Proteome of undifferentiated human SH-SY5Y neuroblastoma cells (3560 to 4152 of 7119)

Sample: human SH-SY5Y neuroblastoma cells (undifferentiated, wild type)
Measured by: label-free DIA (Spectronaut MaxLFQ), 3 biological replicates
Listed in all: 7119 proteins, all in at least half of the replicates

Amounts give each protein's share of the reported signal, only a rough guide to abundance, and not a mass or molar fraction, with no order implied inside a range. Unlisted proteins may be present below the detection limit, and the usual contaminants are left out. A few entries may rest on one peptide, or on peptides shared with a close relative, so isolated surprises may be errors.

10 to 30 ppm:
ABAT [P80404]; ABCA2 [Q9BZC7]; ABCB7 [O75027]; ABCB8 [Q9NUT2]; ABCC1 [P33527]; ABRAXAS2 [Q15018]; ACAA1 [P09110]; ACAD8 [Q9UKU7]; ACSF2 [Q96CM8]; ACSL3 [O95573]; AGAP3 [Q96P47]; AGO2 [Q9UKV8]; AGPAT1 [Q99943]; AIFM2 [Q9BRQ8]; AKAP1 [Q92667]; AKAP12 [Q02952]; AKAP8 [O43823]; ALDH1A3 [P47895]; ALDH5A1 [P51649]; ALG1 [Q9BT22]; ALG11 [Q2TAA5]; ALG9 [Q9H6U8]; AMDHD2 [Q9Y303]; ANKS1A [Q92625].
APP [P05067]; APPL2 [Q8NEU8]; ARAP3 [Q8WWN8]; ARHGAP36 [Q6ZRI8]; ARL5B [Q96KC2]; ARL8B [Q9NVJ2]; ARRB2 [P32121]; ARVCF [O00192]; ASH2L [Q9UBL3]; ASMTL [O95671]; ASPH [Q12797]; ATAD2 [Q6PL18]; ATAD2B [Q9ULI0]; ATAT1 [Q5SQI0]; ATE1 [O95260]; ATG7 [O95352]; ATL1 [Q8WXF7]; ATPAF2 [Q8N5M1]; ATXN3 [P54252]; AVL9 [Q8NBF6]; B3GALT6 [Q96L58]; B3GAT3 [O94766]; BAIAP2 [Q9UQB8]; BAK1 [Q16611].
BCHE [P06276]; BCL2L13 [Q9BXK5]; BICD1 [Q96G01]; BICD2 [Q8TD16]; BIRC6 [Q9NR09]; BLNK [Q8WV28]; BLOC1S2 [Q6QNY1]; BLOC1S4 [Q9NUP1]; BNIP1 [Q12981]; BPHL [Q86WA6]; BRD2 [P25440]; BRD7 [Q9NPI1]; BRD8 [Q9H0E9]; C11orf68 [Q9H3H3]; C18orf21 [Q32NC0]; CALCOCO1 [Q9P1Z2]; CAMSAP1 [Q5T5Y3]; CASP2 [P42575]; CBR4 [Q8N4T8]; CBX8 [Q9HC52]; CCDC43 [Q96MW1]; CCDC50 [Q8IVM0]; CCDC88A [Q3V6T2]; CCDC97 [Q96F63].
CCNT1 [O60563]; CD2AP [Q9Y5K6]; CDC123 [O75794]; CDC25C [P30307]; CDC42BPA [Q5VT25]; CDC42BPB [Q9Y5S2]; CDK4 [P11802]; CDKAL1 [Q5VV42]; CDYL [Q9Y232]; CENPF [P49454]; CEP97 [Q8IW35]; CFAP298 [P57076]; CFI [P05156]; CHAF1B [Q13112]; CHD1 [O14646]; CHD3 [Q12873]; CHMP2B [Q9UQN3]; CHN1 [P15882]; CLCC1 [Q96S66]; CLMN [Q96JQ2]; CMAS [Q8NFW8]; CMC1 [Q7Z7K0]; CMTM7 [Q96FZ5]; CNNM2 [Q9H8M5].
CNOT6 [Q9ULM6]; CNTNAP1 [P78357]; COA6 [Q5JTJ3]; COG1 [Q8WTW3]; COG4 [Q9H9E3]; COMMD3 [Q9UBI1]; COMMD3-BMI1 [R4GMX3]; COMT [P21964]; COPS7A [Q9UBW8]; COX15 [Q7KZN9]; COX7B [P24311]; CPSF4 [O95639]; CRYM [Q14894]; CSTF1 [Q05048]; CTCF [P49711]; CTDP1 [Q9Y5B0]; CTDSPL2 [Q05D32]; CTH [P32929]; CTSA [P10619]; CUEDC2 [Q9H467]; CYBC1 [Q9BQA9]; CYRIA [Q9H0Q0]; CYTH1 [Q15438]; DAXX [Q9UER7].
DCAF16 [Q9NXF7]; DCAF8 [Q5TAQ9]; DCTN6 [O00399]; DDHD2 [O94830]; DDX19A [Q9NUU7]; DDX28 [Q9NUL7]; DGUOK [Q16854]; DHODH [Q02127]; DHX40 [Q8IX18]; DIP2B [Q9P265]; DLGAP5 [Q15398]; DMAP1 [Q9NPF5]; DNAJC16 [Q9Y2G8]; DNAJC17 [Q9NVM6]; DNAJC19 [Q96DA6]; DOCK5 [Q9H7D0]; DPH1 [Q9BZG8]; DST [A0A7P0T890]; DTNB [O60941]; DTX3 [Q8N9I9]; DUS3L [Q96G46]; DYNLT1 [P63172]; EFNB2 [P52799]; EFNB3 [Q15768].
EGLN1 [Q9GZT9]; EHMT2 [Q96KQ7]; EIF2B3 [Q9NR50]; EIF4ENIF1 [Q9NRA8]; EIPR1 [Q53HC9]; ELAVL3 [Q14576]; ELMO2 [Q96JJ3]; EMC6 [Q9BV81]; EMC8 [O43402]; EPHX2 [P34913]; EPN2 [O95208]; ERAP2 [Q6P179]; ERCC2 [P18074]; ERCC6L [Q2NKX8]; ERF [P50548]; ERI3 [O43414]; EVI5L [Q96CN4]; EXD2 [Q9NVH0]; EXOC5 [O00471]; EXOC6B [Q9Y2D4]; EXOSC1 [Q9Y3B2]; EXOSC5 [Q9NQT4]; EXTL2 [Q9UBQ6]; EYA3 [Q99504].
F8A1 [P23610]; FAM114A1 [Q8IWE2]; FAM168A [Q92567]; FAM20B [O75063]; FAR1 [Q8WVX9]; FASTKD2 [Q9NYY8]; FASTKD5 [Q7L8L6]; FHL3 [Q13643]; FIGNL1 [Q6PIW4]; FMC1 [Q96HJ9]; FNTB [P49356]; FOXI3 [A8MTJ6]; FXN [Q16595]; FYCO1 [Q9BQS8]; GALNT2 [Q10471]; GALNT7 [Q86SF2]; GAP43 [P17677]; GCFC2 [P16383]; GEMIN4 [P57678]; GEMIN8 [Q9NWZ8]; GGA1 [Q9UJY5]; GID8 [Q9NWU2]; GINS2 [Q9Y248]; GLDC [P23378].
GLIPR2 [Q9H4G4]; GMNN [O75496]; GNAI2 [P04899]; GNPAT [O15228]; GOLGA4 [Q13439]; GOLGA7 [Q7Z5G4]; GOLGB1 [Q14789]; GOLM2 [Q6P4E1]; GOLPH3L [Q9H4A5]; GPCPD1 [Q9NPB8]; GPT2 [Q8TD30]; GSK3B [P49841]; GSPT2 [Q8IYD1]; GSTA4 [O15217]; GTF3C3 [Q9Y5Q9]; H6PD [O95479]; HAND1 [O96004]; HAUS6 [Q7Z4H7]; hCG_1984214 [I3L0E3]; HEATR6 [Q6AI08]; HEBP2 [Q9Y5Z4]; HEMK2 [Q9Y5N5]; HID1 [Q8IV36]; HIF1AN [Q9NWT6].
HLTF [Q14527]; HOOK1 [Q9UJC3]; HTT [P42858]; IFT22 [Q9H7X7]; IMPACT [Q9P2X3]; INSM2 [Q96T92]; INTS14 [Q96SY0]; INTS6 [Q9UL03]; INTS7 [Q9NVH2]; INTS9 [Q9NV88]; IQGAP3 [Q86VI3]; IRF3 [Q14653]; ISOC2 [Q96AB3]; ITGAV [P06756]; ITPRID2 [P28290]; IVNS1ABP [Q9Y6Y0]; JAKMIP1 [Q96N16]; KDM2A [Q9Y2K7]; KIAA1143 [Q96AT1]; KIAA1549 [Q9HCM3]; KIF22 [Q14807]; KIF26B [Q2KJY2]; KIF3A [Q9Y496]; KIFBP [Q96EK5].
KLC4 [Q9NSK0]; KNOP1 [Q1ED39]; LARP4 [Q71RC2]; LEMD3 [Q9Y2U8]; LEO1 [Q8WVC0]; LGMN [Q99538]; LLPH [Q9BRT6]; LMCD1 [Q9NZU5]; LPCAT1 [Q8NF37]; LPP [Q93052]; LRCH1 [Q9Y2L9]; LRRC4B [Q9NT99]; LRRFIP1 [Q32MZ4]; LSM12 [Q3MHD2]; LSM5 [Q9Y4Y9]; LUZP1 [Q86V48]; LYPLAL1 [Q5VWZ2]; LYSMD2 [Q8IV50]; MAEA [Q7L5Y9]; MAN1A1 [P33908]; MAN2A2 [P49641]; MAN2B1 [O00754]; MAP2K4 [P45985]; MAP7 [Q14244].
MAPRE2 [Q15555]; MBLAC2 [Q68D91]; MCAM [P43121]; MCM3AP [O60318]; MCU [Q8NE86]; MDK [P21741]; MEAK7 [Q6P9B6]; MECP2 [P51608]; MECR [Q9BV79]; MED20 [Q9H944]; MED23 [Q9ULK4]; MEF2D [Q14814]; METAP2 [P50579]; METTL16 [Q86W50]; METTL26 [Q96S19]; MFN1 [Q8IWA4]; MFN2 [O95140]; MGST3 [O14880]; MICAL3 [Q7RTP6]; MIOS [Q9NXC5]; MKKS [Q9HB66]; MMAB [Q96EY8]; MOB2 [Q70IA6]; MON1A [Q86VX9].
MORF4L2 [Q15014]; MPDZ [O75970]; MPHOSPH6 [Q99547]; MPI [P34949]; MRFAP1 [Q9Y605]; MRPL10 [Q7Z7H8]; MRPL42 [Q9Y6G3]; MRPS18C [Q9Y3D5]; MRPS25 [P82663]; MRTFB [Q9ULH7]; MT-ATP6 [P00846]; MTCL1 [Q9Y4B5]; MTNAP1 [Q9BSJ5]; MVD [P53602]; MVK [Q03426]; MXRA8 [Q9BRK3]; MYO5A [Q9Y4I1]; MYO9B [Q13459]; NAA20 [P61599]; NBEA [Q8NFP9]; NCOR1 [O75376]; NDUFA6 [P56556]; NDUFAB1 [O14561]; NDUFAF1 [Q9Y375].
NDUFAF7 [Q7L592]; NDUFB2 [O95178]; NECAP1 [Q8NC96]; NECTIN2 [Q92692]; NFIC [P08651]; NFS1 [Q9Y697]; NHERF2 [Q15599]; NIBAN2 [Q96TA1]; NIP7 [Q9Y221]; NIPBL [Q6KC79]; NMD3 [Q96D46]; NOB1 [Q9ULX3]; NOL7 [Q9UMY1]; NOTCH2 [Q04721]; NOTCH3 [Q9UM47]; NPC2 [P61916]; NPM3 [O75607]; NPY [P01303]; NQO1 [P15559]; NRM [Q8IXM6]; NSA2 [O95478]; NSD2 [O96028]; NT5C1A [Q9BXI3]; NUDT12 [Q9BQG2].
NUFIP2 [Q7Z417]; OARD1 [Q9Y530]; OS9 [Q13438]; OSBPL11 [Q9BXB4]; PAK1IP1 [Q9NWT1]; PANK4 [Q9NVE7]; PATL1 [Q86TB9]; PBXIP1 [Q96AQ6]; PCCA [P05165]; PCID2 [Q5JVF3]; PCIF1 [Q9H4Z3]; PDE3A [Q14432]; PDE4B [Q07343]; PDP1 [Q9P0J1]; PDRG1 [Q9NUG6]; PDXK [O00764]; PHC1 [P78364]; PHF10 [Q8WUB8]; PHF14 [O94880]; PHF3 [Q92576]; PI4K2A [Q9BTU6]; PIGS [Q96S52]; PIGT [Q969N2]; PLCXD3 [Q63HM9].
PLS1 [Q14651]; PLXNB2 [O15031]; PMS2 [P54278]; PNO1 [Q9NRX1]; PNPLA6 [Q8IY17]; POFUT2 [Q9Y2G5]; POLA2 [Q14181]; POLB [P06746]; POLR1D [P0DPB6]; POLR1E [Q9GZS1]; POLR2I [P36954]; POLR2J/POLR2J2/POLR2J3 [P52435]; POLR2L [P62875]; POLRMT [O00411]; PPFIBP2 [Q8ND30]; PPIL4 [Q8WUA2]; PPM1B [O75688]; PPOX [P50336]; PPP1R13L [Q8WUF5]; PPP2R1B [P30154]; PPP2R5B [Q15173]; PPP3CB [P16298]; PPP4R3B [Q5MIZ7]; PPP6R1 [Q9UPN7].
PPT2 [A0A0G2JH76]; PREB [Q9HCU5]; PRIM2 [P49643]; PRKAB1 [Q9Y478]; PRKCI [P41743]; PRKD2 [Q9BZL6]; PRKRIP1 [Q9H875]; PRPF18 [Q99633]; PRR3 [P79522]; PTBP2 [Q9UKA9]; PTGR3 [Q8N4Q0]; PTPN9 [P43378]; PUDP [Q08623]; PUS3 [Q9BZE2]; PYCR2 [Q96C36]; RAB12 [Q6IQ22]; RAB2B [Q8WUD1]; RAB3D [O95716]; RAB4B [P61018]; RAB9A [P51151]; RABEP2 [Q9H5N1]; RABGAP1 [Q9Y3P9]; RABGEF1 [Q9UJ41]; RAC3 [P60763].
RACGAP1 [Q9H0H5]; RAI14 [Q9P0K7]; RARS2 [Q5T160]; RASA1 [P20936]; RBBP5 [Q15291]; RBM33 [Q96EV2]; RBM6 [P78332]; RCCD1 [A6NED2]; RCOR2 [Q8IZ40]; RCOR3 [Q9P2K3]; RDH11 [Q8TC12]; RDH14 [Q9HBH5]; REEP6 [Q96HR9]; RIF1 [Q5UIP0]; RMC1 [Q96DM3]; RNASET2 [O00584]; RNF126 [Q9BV68]; RNF213 [A0A0A0MTC1]; RNF25 [Q96BH1]; RNGTT [O60942]; RNPC3 [Q96LT9]; ROCK2 [O75116]; RP9 [Q8TA86]; RPL26L1 [Q9UNX3].
RPP38 [P78345]; RPS19BP1 [Q86WX3]; RPTOR [Q8N122]; RRAGC [Q9HB90]; RRP7A [Q9Y3A4]; RWDD1 [Q9H446]; S100A4 [P26447]; SACS [Q9NZJ4]; SAMHD1 [Q9Y3Z3]; SAPCD2 [Q86UD0]; SBNO1 [A3KN83]; SCFD2 [Q8WU76]; SCLY [Q96I15]; SCRN3 [Q0VDG4]; SCYL1 [Q96KG9]; SDE2 [Q6IQ49]; SDHC [Q99643]; SDSL [Q96GA7]; SELENOI [Q9C0D9]; SETD2 [Q9BYW2]; SETMAR [Q53H47]; SFT2D3 [Q587I9]; SH3BGRL2 [Q9UJC5]; SH3BP1 [Q9Y3L3].
SHTN1 [A0MZ66]; SKP2 [Q13309]; SLC12A2 [P55011]; SLC1A4 [P43007]; SLC25A20 [O43772]; SLC25A40 [Q8TBP6]; SLC27A4 [Q6P1M0]; SLC30A7 [Q8NEW0]; SLC38A10 [Q9HBR0]; SLC44A2 [Q8IWA5]; SLMAP [Q14BN4]; SLU7 [O95391]; SMAP1 [Q8IYB5]; SMARCAD1 [Q9H4L7]; SMG7 [Q92540]; SNIP1 [Q8TAD8]; SNUPN [O95149]; SNX17 [Q15036]; SPATS2 [Q86XZ4]; SPECC1L [Q69YQ0]; SPG21 [Q9NZD8]; SPINDOC [Q9BUA3]; SPNS1 [Q9H2V7]; SPOUT1 [Q5T280].
SPTBN2 [O15020]; SRA1 [Q9HD15]; SRCAP [Q6ZRS2]; SREBF2 [Q12772]; SRGAP2 [O75044]; SSNA1 [O43805]; STAMBP [O95630]; STK10 [O94804]; STK25 [O00506]; STK3 [Q13188]; STK38 [Q15208]; STRA6 [Q9BX79]; STRN3 [Q13033]; STX6 [O43752]; SURF6 [O75683]; SUZ12 [Q15022]; SYF2 [O95926]; SYNJ2BP-COX16 [A0A087WYV9]; SYNM [O15061]; SZRD1 [Q7Z422]; TAB1 [Q15750]; TACC3 [Q9Y6A5]; TACO1 [Q9BSH4]; TADA1 [Q96BN2].
TAF6 [P49848]; TASOR [Q9UK61]; TAX1BP3 [O14907]; TBC1D10B [Q4KMP7]; TBC1D15 [Q8TC07]; TBC1D24 [Q9ULP9]; TBK1 [Q9UHD2]; TBL2 [Q9Y4P3]; TBPL1 [P62380]; TCF25 [Q9BQ70]; TCF3 [A0A0A0MRB7]; TDP2 [O95551]; TEX264 [Q9Y6I9]; THEM6 [Q8WUY1]; THTPA [Q9BU02]; TIMM10 [P62072]; TIMM17B [O60830]; TIMM23 [O14925]; TMA16 [Q96EY4]; TMED1 [Q13445]; TMEM108 [Q6UXF1]; TMEM119 [Q4V9L6]; TMEM160 [Q9NX00]; TMEM164 [Q5U3C3].
TMEM209 [Q96SK2]; TMEM214 [Q6NUQ4]; TMEM30A [Q9NV96]; TMUB1 [Q9BVT8]; TOLLIP [Q9H0E2]; TOR1B [O14657]; TPRKB [Q9Y3C4]; TRAPPC2L [Q9UL33]; TRIM3 [O75382]; TRIM32 [Q13049]; TRIM33 [Q9UPN9]; TRIP10 [Q15642]; TRIQK [Q629K1]; TRMT1L [Q7Z2T5]; TRUB1 [Q8WWH5]; TSC2 [P49815]; TSC22D4 [Q9Y3Q8]; TTI2 [Q6NXR4]; TTL [Q8NG68]; TXNRD2 [Q9NNW7]; UAP1L1 [Q3KQV9]; UBE2D1 [P51668]; UBE2G2 [P60604]; UBE3C [Q15386].
UBIAD1 [Q9Y5Z9]; UBL7 [Q96S82]; UBR5 [O95071]; UBXN6 [Q9BZV1]; UHRF2 [Q96PU4]; UNC119 [Q13432]; UNC13D [Q70J99]; URB1 [O60287]; URGCP [Q8TCY9]; USP15 [Q9Y4E8]; USP8 [P40818]; VAC14 [Q08AM6]; VCPIP1 [Q96JH7]; VMA12 [Q8N511]; VMA21 [Q3ZAQ7]; VPS37C [A5D8V6]; WAC [Q9BTA9]; WASHC3 [Q9Y3C0]; WDR26 [A0A499FIZ0]; WDR45B [Q5MNZ6]; WDR55 [Q9H6Y2]; WDR70 [Q9NW82]; WDR75 [Q8IWA0]; WDR91 [A4D1P6].
XPO4 [Q9C0E2]; XRCC4 [Q13426]; XRN1 [Q8IZH2]; YIPF4 [Q9BSR8]; ZCCHC3 [Q9NUD5]; ZFTA [C9JLR9]; ZMAT2 [Q96NC0]; ZMYM4 [Q5VZL5]; ZNF24 [P17028]; ZNF292 [O60281]; ZNF318 [Q5VUA4]; ZNF428 [Q96B54]; ZNF579 [Q8NAF0]; ZRANB2 [O95218]; ZSCAN21 [Q9Y5A6]; ZSWIM8 [A7E2V4]; ZWILCH [Q9H900].